## GLYMA_19G232100 Large ribosomal subunit protein uL15/eL18 domain-containing protein, Glycine max

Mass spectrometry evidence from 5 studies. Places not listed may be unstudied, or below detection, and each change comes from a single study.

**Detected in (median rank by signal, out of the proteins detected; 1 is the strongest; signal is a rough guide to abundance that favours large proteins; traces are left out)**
root | no. 200 of 5500 (1 study)
tofu | no. 140 of 1300 (1 study)
miso (microbial community with Glycine max) | no. 230 of 1200 (1 study)
tempeh (microbial community with Glycine max) | no. 270 of 1100 (1 study)
radicle | no. 1000 of 3100 (1 study)
leaf | no. 1900 of 7200 (1 study)
alternative protein food | no. 2000 of 4300 (1 study)